== Candida albicans Cam1-1p (CAM1-1) [A0A1D8PNN8] ==

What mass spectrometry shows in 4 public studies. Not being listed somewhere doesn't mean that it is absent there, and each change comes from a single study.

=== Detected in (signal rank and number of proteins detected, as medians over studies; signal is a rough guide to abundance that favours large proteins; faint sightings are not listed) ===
* cultured cells; rank 100 of 3800 (2 studies, 45 to 160)
* bone marrow-derived macrophages (Mus musculus with Candida albicans); rank 510 of 9300 (1 study)

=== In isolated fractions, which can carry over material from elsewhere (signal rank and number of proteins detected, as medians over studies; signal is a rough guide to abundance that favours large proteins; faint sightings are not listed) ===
* cultured cells, mitochondria; rank 320 of 2000 (1 study)

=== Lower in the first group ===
* Candida albicans SC5314 cells; Lee medium vs YNB minimal medium: 2.1x (n=4)